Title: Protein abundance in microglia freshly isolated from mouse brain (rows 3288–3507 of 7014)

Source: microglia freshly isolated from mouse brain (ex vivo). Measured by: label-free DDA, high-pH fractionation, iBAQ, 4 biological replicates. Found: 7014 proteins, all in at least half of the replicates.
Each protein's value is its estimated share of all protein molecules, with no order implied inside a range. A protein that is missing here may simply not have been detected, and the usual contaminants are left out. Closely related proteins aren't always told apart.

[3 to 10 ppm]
- Aak1 – AP2-associated protein kinase 1 [Q3UHJ0]
- Abcb1a – ATP-dependent translocase ABCB1 [P21447]
- Abhd4 – (Lyso)-N-acylphosphatidylethanolamine lipase [Q8VD66]
- Acot8 – Acyl-coenzyme A thioesterase 8 [P58137]
- Actr10 – Actin-related protein 10 [Q9QZB7]
- Afg3l2 – Mitochondrial inner membrane m-AAA protease component AFG3L2 [Q8JZQ2]
- Agfg1 – Arf-GAP domain and FG repeat-containing protein 1 [Q8K2K6]
- Anapc1 – Anaphase-promoting complex subunit 1 [P53995]
- Anapc11 – Anaphase-promoting complex subunit 11 [Q9CPX9]
- Anapc4 – Anaphase-promoting complex subunit 4 [Q91W96]
- Anapc5 – Anaphase-promoting complex subunit 5 [Q8BTZ4]
- Anapc7 – Anaphase-promoting complex subunit 7 [Q9WVM3]
- Aqp4 – Aquaporin-4 [P55088]
- Arap1 – Arf-GAP with Rho-GAP domain, ANK repeat and PH domain-containing protein 1 [Q4LDD4]
- Arhgap12 – Rho GTPase-activating protein 12 [Q8C0D4]
- Arhgef7 – Rho guanine nucleotide exchange factor 7 [Q9ES28]
- Arid1b – AT-rich interactive domain-containing protein 1B [E9Q4N7]
- Arih2 – E3 ubiquitin-protein ligase ARIH2 [Q9Z1K6]
- Aspa – Aspartoacylase [Q8R3P0]
- Atp6v0a2 – V-type proton ATPase 116 kDa subunit a 2 [P15920]
- Atxn2 – Ataxin-2 [O70305]
- B3gat3 – Galactosylgalactosylxylosylprotein 3-beta-glucuronosyltransferase 3 [P58158]
- Bag5 – BAG family molecular chaperone regulator 5 [Q8CI32]
- Baz1a – Bromodomain adjacent to zinc finger domain protein 1A [O88379]
- Bcl7c – B-cell CLL/lymphoma 7 protein family member C [O08664]
- Becn1 – Beclin-1 [O88597]
- Ccdc127 – Coiled-coil domain-containing protein 127 [Q3TC33]
- Ccdc134 – Coiled-coil domain-containing protein 134 [Q8C7V8]
- Ccdc25 – Coiled-coil domain-containing protein 25 [Q78PG9]
- Cep250 – Centrosome-associated protein CEP250 [Q60952]
- Cep43 – Centrosomal protein 43 [Q66JX5]
- Cep68 – Centrosomal protein of 68 kDa [Q8C0D9]
- Chid1 – Chitinase domain-containing protein 1 [Q922Q9]
- Chp1 – Calcineurin B homologous protein 1 [P61022]
- Churc1 – Protein Churchill [Q6DG52]
- Ciao1 – Probable cytosolic iron-sulfur protein assembly protein CIAO1 [Q99KN2]
- Cnot10 – CCR4-NOT transcription complex subunit 10 [Q8BH15]
- Cnot2 – CCR4-NOT transcription complex subunit 2 [Q8C5L3]
- Cr1l – Complement component receptor 1-like protein [Q64735]
- Csrp2 – Cysteine and glycine-rich protein 2 [P97314]
- Cyria – CYFIP-related Rac1 interactor A [Q8BHZ0]
- Dcaf8 – DDB1- and CUL4-associated factor 8 [Q8N7N5]
- Ddx27 – Probable ATP-dependent RNA helicase DDX27 [Q921N6]
- Dgat1 – Diacylglycerol O-acyltransferase 1 [Q9Z2A7]
- Dhx37 – DEAH (Asp-Glu-Ala-His) box polypeptide 37 [Q6NZL1]
- Dnajc1 – DnaJ homolog subfamily C member 1 [Q61712]
- Dtx3l – E3 ubiquitin-protein ligase DTX3L [Q3UIR3]
- Dtymk – Thymidylate kinase [P97930]
- Edc4 – Enhancer of mRNA-decapping protein 4 [Q3UJB9]
- Ehmt2 – Histone-lysine N-methyltransferase EHMT2 [Q9Z148]
- Eif2ak2 – Interferon-induced, double-stranded RNA-activated protein kinase [Q03963]
- Elmod2 – ELMO domain-containing protein 2 [Q8BGF6]
- Elp1 – Elongator complex protein 1 [Q7TT37]
- Eps15 – Epidermal growth factor receptor substrate 15 [P42567]
- Ergic2 – Endoplasmic reticulum-Golgi intermediate compartment protein 2 [Q9CR89]
- Esyt2 – Extended synaptotagmin-2 [Q3TZZ7]
- Exoc2 – Exocyst complex component 2 [Q9D4H1]
- Exoc8 – Exocyst complex component 8 [Q6PGF7]
- Fam76a – Protein FAM76A [Q922G2]
- Fcf1 – rRNA-processing protein FCF1 homolog [Q9CTH6]
- Ferry3 – FERRY endosomal RAB5 effector complex subunit 3 [Q91YN0]
- Fmnl3 – Formin-like protein 3 [Q6ZPF4]
- Fto – Alpha-ketoglutarate-dependent dioxygenase FTO [Q8BGW1]
- Galns – N-acetylgalactosamine-6-sulfatase [Q571E4]
- Gbp2 – Guanylate-binding protein 2 [Q9Z0E6]
- Gipc1 – PDZ domain-containing protein GIPC1 [Q9Z0G0]
- Gmds – GDP-mannose 4,6 dehydratase [Q8K0C9]
- Gripap1 – GRIP1-associated protein 1 [Q8VD04]
- Gstz1 – Maleylacetoacetate isomerase [Q9WVL0]
- Gtf2h2 – General transcription factor IIH subunit 2 [Q9JIB4]
- Heatr1 – HEAT repeat-containing protein 1 [G3X9B1]
- Hmbs – Porphobilinogen deaminase [P22907]
- Hmgn5 – High mobility group nucleosome-binding domain-containing protein 5 [Q9JL35]
- Hspbp1 – Hsp70-binding protein 1 [Q99P31]
- Huwe1 – E3 ubiquitin-protein ligase HUWE1 [Q7TMY8]
- Ing3 – Inhibitor of growth protein 3 [Q8VEK6]
- Ing5 – Inhibitor of growth protein 5 [Q9D8Y8]
- Inpp1 – Inositol polyphosphate 1-phosphatase [P49442]
- Ints1 – Integrator complex subunit 1 [Q6P4S8]
- Ints11 – Integrator complex subunit 11 [Q9CWS4]
- Ipo4 – Importin-4 [Q8VI75]
- Irak1 – Interleukin-1 receptor-associated kinase 1 [Q62406]
- Irf3 – Interferon regulatory factor 3 [P70671]
- Isca1 – Iron-sulfur cluster assembly 1 homolog, mitochondrial [Q9D924]
- Ivns1abp – Influenza virus NS1A-binding protein homolog [Q920Q8]
- Jmjd1c – Probable JmjC domain-containing histone demethylation protein 2C [Q69ZK6]
- Kcnj13 – Inward rectifier potassium channel 13 [P86046]
- Klf3 – Krueppel-like factor 3 [Q60980]
- Krr1 – KRR1 small subunit processome component homolog [Q8BGA5]
- Lacc1 – Purine nucleoside phosphorylase LACC1 [Q8BZT9]
- Lcmt1 – Leucine carboxyl methyltransferase 1 [A2RTH5]
- Leo1 – RNA polymerase-associated protein LEO1 [Q5XJE5]
- Lgals3bp – Galectin-3-binding protein [Q07797]
- Lipe – Hormone-sensitive lipase [P54310]
- Lrrc40 – Leucine-rich repeat-containing protein 40 [Q9CRC8]
- Mapre3 – Microtubule-associated protein RP/EB family member 3 [Q6PER3]
- Maz – Myc-associated zinc finger protein [P56671]
- Med17 – Mediator of RNA polymerase II transcription subunit 17 [Q8VCD5]
- Med27 – Mediator of RNA polymerase II transcription subunit 27 [Q9DB40]
- Men1 – Menin [O88559]
- Mgat1 – Alpha-1,3-mannosyl-glycoprotein 2-beta-N-acetylglucosaminyltransferase [P27808]
- Mia2 – Melanoma inhibitory activity protein 2 [Q91ZV0]
- Mia3 – Transport and Golgi organization protein 1 homolog [Q8BI84]
- Mrgbp – MRG/MORF4L-binding protein [Q9DAT2]
- Mrpl41 – Large ribosomal subunit protein mL41 [Q9CQN7]
- Mrpl43 – Large ribosomal subunit protein mL43 [Q99N89]
- Mrpl46 – Large ribosomal subunit protein mL46 [Q9EQI8]
- Msl1 – Male-specific lethal 1 homolog [Q6PDM1]
- Mt-Cyb – Cytochrome b [P00158]
- Mtmr6 – Phosphatidylinositol-3,5-bisphosphate 3-phosphatase MTMR6 [Q8VE11]
- Mtmr9 – Myotubularin-related protein 9 [Q9Z2D0]
- Myd88 – Myeloid differentiation primary response protein MyD88 [P22366]
- Myl9 – Myosin regulatory light polypeptide 9 [Q9CQ19]
- Myo1b – Unconventional myosin-Ib [P46735]
- Naprt – Nicotinate phosphoribosyltransferase [Q8CC86]
- Ndufv3 – NADH dehydrogenase [ubiquinone] flavoprotein 3, mitochondrial [Q8BK30]
- Nefl – Neurofilament light polypeptide [P08551]
- Nemp2 – Nuclear envelope integral membrane protein 2 [Q8CB65]
- Nfix – Nuclear factor 1 X-type [P70257]
- Nfrkb – Nuclear factor related to kappa-B-binding protein [Q6PIJ4]
- Nfu1 – NFU1 iron-sulfur cluster scaffold homolog, mitochondrial [Q9QZ23]
- Nfxl1 – Nuclear transcription factor, X-box binding-like 1 [E9Q8I7]
- Nisch – Nischarin [Q80TM9]
- Nkap – NF-kappa-B-activating protein [Q9D0F4]
- Nol11 – Nucleolar protein 11 [Q8BJW5]
- Nop14 – Nucleolar protein 14 [Q8R3N1]
- Nqo1 – NAD(P)H dehydrogenase [quinone] 1 [Q64669]
- Nras – GTPase NRas [P08556]
- Osbp – Oxysterol-binding protein 1 [Q3B7Z2]
- Otulin – Ubiquitin thioesterase otulin [Q3UCV8]
- P33monox – Putative monooxygenase p33MONOX [Q9DBN4]
- Pacc1 – Proton-activated chloride channel [Q9D771]
- Pak1 – Serine/threonine-protein kinase PAK 1 [O88643]
- Parp9 – Protein mono-ADP-ribosyltransferase PARP9 [Q8CAS9]
- Plcl1 – Inactive phospholipase C-like protein 1 [Q3USB7]
- Plcl2 – Inactive phospholipase C-like protein 2 [Q8K394]
- Pllp – Plasmolipin [Q9DCU2]
- Plod1 – Procollagen-lysine,2-oxoglutarate 5-dioxygenase 1 [Q9R0E2]
- Poglut1 – Protein O-glucosyltransferase 1 [Q8BYB9]
- Polr3c – DNA-directed RNA polymerase III subunit RPC3 [Q9D483]
- Polr3f – DNA-directed RNA polymerase III subunit RPC6 [Q921X6]
- Pou2f2 – POU domain, class 2, transcription factor 2 [Q00196]
- Ppp1r12c – Protein phosphatase 1 regulatory subunit 12C [Q3UMT1]
- Ppp1r14a – Protein phosphatase 1 regulatory subunit 14A [Q91VC7]
- Ppp1r1b – Protein phosphatase 1 regulatory subunit 1B [Q60829]
- Praf2 – PRA1 family protein 2 [Q9JIG8]
- Ptges2 – Prostaglandin E synthase 2 [Q8BWM0]
- Ptpmt1 – Phosphatidylglycerophosphatase and protein-tyrosine phosphatase 1 [Q66GT5]
- Ptpre – Receptor-type tyrosine-protein phosphatase epsilon [P49446]
- Pygl – Glycogen phosphorylase, liver form [Q9ET01]
- Q9CWU4 – UPF0690 protein C1orf52 homolog
- Rab11fip1 – Rab11 family-interacting protein 1 [Q9D620]
- Rab33b – Ras-related protein Rab-33B [O35963]
- Rab3a – Ras-related protein Rab-3A [P63011]
- Rab3gap2 – Rab3 GTPase-activating protein non-catalytic subunit [Q8BMG7]
- Ranbp9 – Ran-binding protein 9 [P69566]
- Rap2a – Ras-related protein Rap-2a [Q80ZJ1]
- Rbp1 – Retinol-binding protein 1 [Q00915]
- Ric8a – Chaperone Ric-8A [Q3TIR3]
- Rpf1 – Ribosome production factor 1 [Q7TND5]
- Rps6kb2 – Ribosomal protein S6 kinase beta-2 [Q9Z1M4]
- Rrp12 – RRP12-like protein [Q6P5B0]
- Rwdd4 – RWD domain-containing protein 4 [Q9CPR1]
- S100a9 – Protein S100-A9 [P31725]
- Sar1a – Small COPII coat GTPase SAR1A [P36536]
- Saysd1 – SAYSvFN domain-containing protein 1 [Q8K190]
- Scrn2 – Secernin-2 [Q8VCA8]
- Sec16a – Protein transport protein Sec16A [E9QAT4]
- Sephs2 – Selenide, water dikinase 2 [P97364]
- Septin10 – Septin-10 [Q8C650]
- Septin9 – Septin-9 [Q80UG5]
- Serpinb1a – Leukocyte elastase inhibitor A [Q9D154]
- Slc4a4 – Electrogenic sodium bicarbonate cotransporter 1 [O88343]
- Slc7a5 – Large neutral amino acids transporter small subunit 1 [Q9Z127]
- Spta1 – Spectrin alpha chain, erythrocytic 1 [P08032]
- Sptlc1 – Serine palmitoyltransferase 1 [O35704]
- Srd5a3 – Polyprenal reductase [Q9WUP4]
- Srp19 – Signal recognition particle 19 kDa protein [Q9D7A6]
- Stard3 – StAR-related lipid transfer protein 3 [Q61542]
- Stx5 – Syntaxin-5 [Q8K1E0]
- Taf7 – Transcription initiation factor TFIID subunit 7 [Q9R1C0]
- Tango2 – Transport and Golgi organization 2 homolog [P54797]
- Tapt1 – Transmembrane anterior posterior transformation protein 1 [Q4VBD2]
- Tasor – Protein TASOR [Q69ZR9]
- Tbl3 – Transducin beta-like protein 3 [Q8C4J7]
- Tex264 – Testis-expressed protein 264 homolog [E9Q137]
- Tlr7 – Toll-like receptor 7 [P58681]
- Tm9sf1 – Transmembrane 9 superfamily member 1 [Q9DBU0]
- Tmem65 – Transmembrane protein 65 [Q4VAE3]
- Tmf1 – TATA element modulatory factor [B9EKI3]
- Tmx4 – Thioredoxin-related transmembrane protein 4 [Q8C0L0]
- Tprg1l – Tumor protein p63-regulated gene 1-like protein [Q9DBS2]
- Trappc1 – Trafficking protein particle complex subunit 1 [Q5NCF2]
- Tubal3 – Tubulin alpha chain-like 3 [Q3UX10]
- Txlna – Alpha-taxilin [Q6PAM1]
- Unc119b – Protein unc-119 homolog B [Q8C4B4]
- Uros – Uroporphyrinogen-III synthase [P51163]
- Use1 – Vesicle transport protein USE1 [Q9CQ56]
- Utp4 – U3 small nucleolar RNA-associated protein 4 homolog [Q8R2N2]
- Vav2 – Guanine nucleotide exchange factor VAV2 [Q60992]
- Vhl – von Hippel-Lindau disease tumor suppressor [P40338]
- Vps37a – Vacuolar protein sorting-associated protein 37A [Q8CHS8]
- Vps53 – Vacuolar protein sorting-associated protein 53 homolog [Q8CCB4]
- Washc2 – WASH complex subunit 2 [Q6PGL7]
- Washc5 – WASH complex subunit 5 [Q8C2E7]
- Wdr11 – WD repeat-containing protein 11 [Q8K1X1]
- Wdr13 – WD repeat-containing protein 13 [Q91V09]
- Wdr3 – WD repeat-containing protein 3 [Q8BHB4]
- Wdr36 – WD repeat domain 36 [Q3TAQ9]
- Wdr89 – WD repeat-containing protein 89 [Q9D0R9]
- Wiz – Protein Wiz [O88286]
- Xpc – DNA repair protein complementing XP-C cells homolog [P51612]
- Xrcc1 – DNA repair protein XRCC1 [Q60596]
- Zc3h13 – Zinc finger CCCH domain-containing protein 13 [E9Q784]
- Zcchc17 – Zinc finger CCHC domain-containing protein 17 [Q9ESX4]
- Zfand6 – AN1-type zinc finger protein 6 [Q9DCH6]
- Zfp91 – E3 ubiquitin-protein ligase ZFP91 [Q62511]
- Zmym2 – Zinc finger MYM-type protein 2 [Q9CU65]
- Znf771 – Zinc finger protein 771 [Q8BJ90]
- Zxdb – Zinc finger X-linked protein ZXDB [A2CE44]